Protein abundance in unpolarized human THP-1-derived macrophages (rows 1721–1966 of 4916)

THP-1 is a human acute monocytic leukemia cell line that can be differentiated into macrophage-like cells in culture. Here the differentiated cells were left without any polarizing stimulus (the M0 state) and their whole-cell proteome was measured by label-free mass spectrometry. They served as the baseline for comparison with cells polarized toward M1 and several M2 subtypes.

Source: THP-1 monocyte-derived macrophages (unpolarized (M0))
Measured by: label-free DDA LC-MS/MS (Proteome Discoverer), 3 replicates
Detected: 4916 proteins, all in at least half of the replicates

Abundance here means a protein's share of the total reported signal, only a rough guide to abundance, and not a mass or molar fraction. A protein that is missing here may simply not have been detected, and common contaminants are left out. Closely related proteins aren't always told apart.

{"Gene": "PRRC1", "Abundance (ppm)": 62}
{"Gene": "NUP214", "Abundance (ppm)": 62}
{"Gene": "GNPAT", "Abundance (ppm)": 62}
{"Gene": "GLIPR2", "Abundance (ppm)": 61}
{"Gene": "PSMB10", "Abundance (ppm)": 61}
{"Gene": "ABHD14B", "Abundance (ppm)": 61}
{"Gene": "PLCB3", "Abundance (ppm)": 61}
{"Gene": "PFDN1", "Abundance (ppm)": 61}
{"Gene": "PTBP3", "Abundance (ppm)": 61}
{"Gene": "NDUFA5", "Abundance (ppm)": 61}
{"Gene": "NDUFA9", "Abundance (ppm)": 61}
{"Gene": "ITGAM", "Abundance (ppm)": 61}
{"Gene": "RABGAP1L", "Abundance (ppm)": 61}
{"Gene": "TIMM13", "Abundance (ppm)": 61}
{"Gene": "DENR", "Abundance (ppm)": 61}
{"Gene": "RANBP3", "Abundance (ppm)": 61}
{"Gene": "GPATCH4", "Abundance (ppm)": 61}
{"Gene": "NRAS", "Abundance (ppm)": 60}
{"Gene": "PML", "Abundance (ppm)": 60}
{"Gene": "RAD21", "Abundance (ppm)": 60}
{"Gene": "ABCD3", "Abundance (ppm)": 60}
{"Gene": "PEX14", "Abundance (ppm)": 60}
{"Gene": "MAN1B1", "Abundance (ppm)": 60}
{"Gene": "VAC14", "Abundance (ppm)": 60}
{"Gene": "IDI1", "Abundance (ppm)": 60}
{"Gene": "CUL3", "Abundance (ppm)": 60}
{"Gene": "FXR1", "Abundance (ppm)": 60}
{"Gene": "METAP2", "Abundance (ppm)": 60}
{"Gene": "PTPRJ", "Abundance (ppm)": 60}
{"Gene": "SYMPK", "Abundance (ppm)": 60}
{"Gene": "PNPLA6", "Abundance (ppm)": 60}
{"Gene": "HEXA", "Abundance (ppm)": 60}
{"Gene": "MGST3", "Abundance (ppm)": 60}
{"Gene": "BLVRB", "Abundance (ppm)": 60}
{"Gene": "EMC1", "Abundance (ppm)": 60}
{"Gene": "CYBC1", "Abundance (ppm)": 59}
{"Gene": "MRPL12", "Abundance (ppm)": 59}
{"Gene": "CERS2", "Abundance (ppm)": 59}
{"Gene": "COX6A1", "Abundance (ppm)": 59}
{"Gene": "MARCKSL1", "Abundance (ppm)": 59}
{"Gene": "CTNNBL1", "Abundance (ppm)": 59}
{"Gene": "HMGCS1", "Abundance (ppm)": 59}
{"Gene": "CDK11B", "Abundance (ppm)": 59}
{"Gene": "PBDC1", "Abundance (ppm)": 59}
{"Gene": "NUDCD1", "Abundance (ppm)": 59}
{"Gene": "ARSB", "Abundance (ppm)": 59}
{"Gene": "EBNA1BP2", "Abundance (ppm)": 58}
{"Gene": "IRF5", "Abundance (ppm)": 58}
{"Gene": "SLC25A10", "Abundance (ppm)": 58}
{"Gene": "NCEH1", "Abundance (ppm)": 58}
{"Gene": "NCF4", "Abundance (ppm)": 58}
{"Gene": "CHMP4A", "Abundance (ppm)": 58}
{"Gene": "ERGIC3", "Abundance (ppm)": 58}
{"Gene": "SRSF11", "Abundance (ppm)": 58}
{"Gene": "LARP7", "Abundance (ppm)": 58}
{"Gene": "LACTB", "Abundance (ppm)": 58}
{"Gene": "SAR1A", "Abundance (ppm)": 58}
{"Gene": "TRAPPC6B", "Abundance (ppm)": 57}
{"Gene": "UROD", "Abundance (ppm)": 57}
{"Gene": "USP39", "Abundance (ppm)": 57}
{"Gene": "RGS10", "Abundance (ppm)": 57}
{"Gene": "GMPPA", "Abundance (ppm)": 57}
{"Gene": "FN1", "Abundance (ppm)": 57}
{"Gene": "PAFAH1B2", "Abundance (ppm)": 57}
{"Gene": "LSM2", "Abundance (ppm)": 57}
{"Gene": "CD33", "Abundance (ppm)": 57}
{"Gene": "SEH1L", "Abundance (ppm)": 57}
{"Gene": "TBC1D9B", "Abundance (ppm)": 57}
{"Gene": "PURA", "Abundance (ppm)": 57}
{"Gene": "DNMT3A", "Abundance (ppm)": 57}
{"Gene": "LSM1", "Abundance (ppm)": 57}
{"Gene": "UQCR10", "Abundance (ppm)": 57}
{"Gene": "SLC4A7", "Abundance (ppm)": 57}
{"Gene": "DOP1B", "Abundance (ppm)": 56}
{"Gene": "CARD9", "Abundance (ppm)": 56}
{"Gene": "RELA", "Abundance (ppm)": 56}
{"Gene": "RAVER1", "Abundance (ppm)": 56}
{"Gene": "LARP4B", "Abundance (ppm)": 56}
{"Gene": "OSTC", "Abundance (ppm)": 56}
{"Gene": "RAB4A", "Abundance (ppm)": 56}
{"Gene": "H6PD", "Abundance (ppm)": 56}
{"Gene": "SPCS1", "Abundance (ppm)": 56}
{"Gene": "ELP1", "Abundance (ppm)": 56}
{"Gene": "FAF2", "Abundance (ppm)": 56}
{"Gene": "UBE2V2", "Abundance (ppm)": 56}
{"Gene": "TAP1", "Abundance (ppm)": 56}
{"Gene": "Q6ZSR9", "Abundance (ppm)": 56}
{"Gene": "VAV3", "Abundance (ppm)": 56}
{"Gene": "PPIL4", "Abundance (ppm)": 56}
{"Gene": "WDR82", "Abundance (ppm)": 56}
{"Gene": "LSM8", "Abundance (ppm)": 56}
{"Gene": "TMEM109", "Abundance (ppm)": 56}
{"Gene": "TMED5", "Abundance (ppm)": 56}
{"Gene": "SBDS", "Abundance (ppm)": 55}
{"Gene": "DHX36", "Abundance (ppm)": 55}
{"Gene": "ITGB7", "Abundance (ppm)": 55}
{"Gene": "STX4", "Abundance (ppm)": 55}
{"Gene": "MSRA", "Abundance (ppm)": 55}
{"Gene": "ABCA1", "Abundance (ppm)": 55}
{"Gene": "HTATSF1", "Abundance (ppm)": 55}
{"Gene": "PLS3", "Abundance (ppm)": 55}
{"Gene": "RALB", "Abundance (ppm)": 55}
{"Gene": "TDRD7", "Abundance (ppm)": 55}
{"Gene": "ATP6AP1", "Abundance (ppm)": 55}
{"Gene": "PARVG", "Abundance (ppm)": 55}
{"Gene": "RHOT2", "Abundance (ppm)": 55}
{"Gene": "CYB5A", "Abundance (ppm)": 55}
{"Gene": "AGO2", "Abundance (ppm)": 55}
{"Gene": "PRKACA", "Abundance (ppm)": 55}
{"Gene": "VBP1", "Abundance (ppm)": 55}
{"Gene": "ILKAP", "Abundance (ppm)": 55}
{"Gene": "SLTM", "Abundance (ppm)": 55}
{"Gene": "CBSL", "Abundance (ppm)": 55}
{"Gene": "DDX3Y", "Abundance (ppm)": 54}
{"Gene": "ZC3H18", "Abundance (ppm)": 54}
{"Gene": "SRP19", "Abundance (ppm)": 54}
{"Gene": "ARPC5L", "Abundance (ppm)": 54}
{"Gene": "SPN", "Abundance (ppm)": 54}
{"Gene": "IRAG2", "Abundance (ppm)": 54}
{"Gene": "ARL6IP1", "Abundance (ppm)": 54}
{"Gene": "ATG2A", "Abundance (ppm)": 54}
{"Gene": "BIN2", "Abundance (ppm)": 54}
{"Gene": "CISD2", "Abundance (ppm)": 54}
{"Gene": "SCFD1", "Abundance (ppm)": 54}
{"Gene": "UBA3", "Abundance (ppm)": 54}
{"Gene": "GBF1", "Abundance (ppm)": 54}
{"Gene": "PLA2G4A", "Abundance (ppm)": 54}
{"Gene": "TEX264", "Abundance (ppm)": 54}
{"Gene": "MGST1", "Abundance (ppm)": 53}
{"Gene": "ASPH", "Abundance (ppm)": 53}
{"Gene": "SNX27", "Abundance (ppm)": 53}
{"Gene": "DPF2", "Abundance (ppm)": 53}
{"Gene": "ALDH16A1", "Abundance (ppm)": 53}
{"Gene": "SNRNP40", "Abundance (ppm)": 53}
{"Gene": "ABRAXAS2", "Abundance (ppm)": 53}
{"Gene": "IFIT3", "Abundance (ppm)": 53}
{"Gene": "PPP1CB", "Abundance (ppm)": 53}
{"Gene": "FKBP2", "Abundance (ppm)": 53}
{"Gene": "ITGAX", "Abundance (ppm)": 53}
{"Gene": "ROCK1", "Abundance (ppm)": 52}
{"Gene": "NUP160", "Abundance (ppm)": 52}
{"Gene": "PMPCA", "Abundance (ppm)": 52}
{"Gene": "RAB13", "Abundance (ppm)": 52}
{"Gene": "BAG6", "Abundance (ppm)": 52}
{"Gene": "SERF2", "Abundance (ppm)": 52}
{"Gene": "STIM1", "Abundance (ppm)": 52}
{"Gene": "CUL5", "Abundance (ppm)": 52}
{"Gene": "BTAF1", "Abundance (ppm)": 52}
{"Gene": "WBP11", "Abundance (ppm)": 52}
{"Gene": "PPME1", "Abundance (ppm)": 52}
{"Gene": "GALNT2", "Abundance (ppm)": 52}
{"Gene": "PTPRE", "Abundance (ppm)": 52}
{"Gene": "YARS2", "Abundance (ppm)": 52}
{"Gene": "DNAJC5", "Abundance (ppm)": 52}
{"Gene": "NENF", "Abundance (ppm)": 52}
{"Gene": "MAP4K4", "Abundance (ppm)": 52}
{"Gene": "DUSP3", "Abundance (ppm)": 51}
{"Gene": "LYPLAL1", "Abundance (ppm)": 51}
{"Gene": "SYPL1", "Abundance (ppm)": 51}
{"Gene": "NUP50", "Abundance (ppm)": 51}
{"Gene": "HMOX2", "Abundance (ppm)": 51}
{"Gene": "COG4", "Abundance (ppm)": 51}
{"Gene": "ATP5MJ", "Abundance (ppm)": 51}
{"Gene": "PLRG1", "Abundance (ppm)": 51}
{"Gene": "TIAL1", "Abundance (ppm)": 51}
{"Gene": "FHOD1", "Abundance (ppm)": 51}
{"Gene": "SLC7A5", "Abundance (ppm)": 51}
{"Gene": "PDS5B", "Abundance (ppm)": 51}
{"Gene": "PGRMC1", "Abundance (ppm)": 51}
{"Gene": "LIMA1", "Abundance (ppm)": 51}
{"Gene": "CDKN2AIP", "Abundance (ppm)": 51}
{"Gene": "PAPOLA", "Abundance (ppm)": 51}
{"Gene": "ADGRE5", "Abundance (ppm)": 51}
{"Gene": "CPNE2", "Abundance (ppm)": 51}
{"Gene": "GATM", "Abundance (ppm)": 51}
{"Gene": "SASH1", "Abundance (ppm)": 51}
{"Gene": "FAM50A", "Abundance (ppm)": 51}
{"Gene": "NCOA5", "Abundance (ppm)": 51}
{"Gene": "MCCC2", "Abundance (ppm)": 51}
{"Gene": "RPA2", "Abundance (ppm)": 50}
{"Gene": "SLC25A11", "Abundance (ppm)": 50}
{"Gene": "AHCYL1", "Abundance (ppm)": 50}
{"Gene": "KIF21B", "Abundance (ppm)": 50}
{"Gene": "RPAP3", "Abundance (ppm)": 50}
{"Gene": "GLMN", "Abundance (ppm)": 50}
{"Gene": "SUMF2", "Abundance (ppm)": 50}
{"Gene": "COPS8", "Abundance (ppm)": 50}
{"Gene": "WASHC5", "Abundance (ppm)": 50}
{"Gene": "CLPP", "Abundance (ppm)": 50}
{"Gene": "NIPSNAP3A", "Abundance (ppm)": 50}
{"Gene": "IRF2BP2", "Abundance (ppm)": 50}
{"Gene": "EIF1AX", "Abundance (ppm)": 50}
{"Gene": "ARF5", "Abundance (ppm)": 50}
{"Gene": "NT5C2", "Abundance (ppm)": 50}
{"Gene": "SDSL", "Abundance (ppm)": 50}
{"Gene": "STOM", "Abundance (ppm)": 50}
{"Gene": "LYPLA2", "Abundance (ppm)": 50}
{"Gene": "NDUFB9", "Abundance (ppm)": 50}
{"Gene": "CLIP1", "Abundance (ppm)": 50}
{"Gene": "MEMO1", "Abundance (ppm)": 49}
{"Gene": "POLD1", "Abundance (ppm)": 49}
{"Gene": "ME1", "Abundance (ppm)": 49}
{"Gene": "TRIP6", "Abundance (ppm)": 49}
{"Gene": "SEC11A", "Abundance (ppm)": 49}
{"Gene": "PEX11B", "Abundance (ppm)": 49}
{"Gene": "XRCC4", "Abundance (ppm)": 49}
{"Gene": "RASGRP2", "Abundance (ppm)": 49}
{"Gene": "HMGN1", "Abundance (ppm)": 49}
{"Gene": "EIF2B5", "Abundance (ppm)": 49}
{"Gene": "TUBB4A", "Abundance (ppm)": 49}
{"Gene": "GTF3C1", "Abundance (ppm)": 49}
{"Gene": "TSNAX", "Abundance (ppm)": 49}
{"Gene": "ITGA4", "Abundance (ppm)": 49}
{"Gene": "NHP2", "Abundance (ppm)": 49}
{"Gene": "RBM17", "Abundance (ppm)": 49}
{"Gene": "HMBS", "Abundance (ppm)": 49}
{"Gene": "NQO1", "Abundance (ppm)": 48}
{"Gene": "PLIN2", "Abundance (ppm)": 48}
{"Gene": "NUP43", "Abundance (ppm)": 48}
{"Gene": "LAPTM5", "Abundance (ppm)": 48}
{"Gene": "HAGH", "Abundance (ppm)": 48}
{"Gene": "NDUFA10", "Abundance (ppm)": 48}
{"Gene": "SNX9", "Abundance (ppm)": 48}
{"Gene": "KRR1", "Abundance (ppm)": 48}
{"Gene": "PABPN1", "Abundance (ppm)": 48}
{"Gene": "SMNDC1", "Abundance (ppm)": 48}
{"Gene": "MBP", "Abundance (ppm)": 48}
{"Gene": "GIGYF2", "Abundance (ppm)": 48}
{"Gene": "SEC62", "Abundance (ppm)": 48}
{"Gene": "TRIR", "Abundance (ppm)": 48}
{"Gene": "DRAP1", "Abundance (ppm)": 48}
{"Gene": "HSDL2", "Abundance (ppm)": 48}
{"Gene": "EMC3", "Abundance (ppm)": 48}
{"Gene": "ELMO1", "Abundance (ppm)": 48}
{"Gene": "TAP2", "Abundance (ppm)": 47}
{"Gene": "ASNS", "Abundance (ppm)": 47}
{"Gene": "HTATIP2", "Abundance (ppm)": 47}
{"Gene": "ZC3H15", "Abundance (ppm)": 47}
{"Gene": "PDCD10", "Abundance (ppm)": 47}
{"Gene": "FTSJ3", "Abundance (ppm)": 47}
{"Gene": "GYS1", "Abundance (ppm)": 47}
{"Gene": "IRS2", "Abundance (ppm)": 47}
{"Gene": "PSMB6", "Abundance (ppm)": 47}
{"Gene": "RDX", "Abundance (ppm)": 47}
{"Gene": "NDUFA8", "Abundance (ppm)": 47}
{"Gene": "JPT1", "Abundance (ppm)": 47}